== PA14_53500 – OmpA-like domain-containing protein, Pseudomonas aeruginosa ==

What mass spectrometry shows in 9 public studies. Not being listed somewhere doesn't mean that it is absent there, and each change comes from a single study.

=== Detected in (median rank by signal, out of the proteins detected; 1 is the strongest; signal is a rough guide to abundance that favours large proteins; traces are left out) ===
- cultured cells — #600 of 2500 (8 studies, middle half 370 to 750)
- pellicle biofilm — #520 of 1800 (1 study)

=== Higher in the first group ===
- Pseudomonas aeruginosa PA14 liquid cultures | 3 h vs 1 h of growth | 2× (n=4)

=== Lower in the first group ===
- Pseudomonas aeruginosa UCBPP-PA14 cells in MOPS minimal medium | nutrient-replete growth vs 48 h nitrogen starvation | 4.7× (n=4)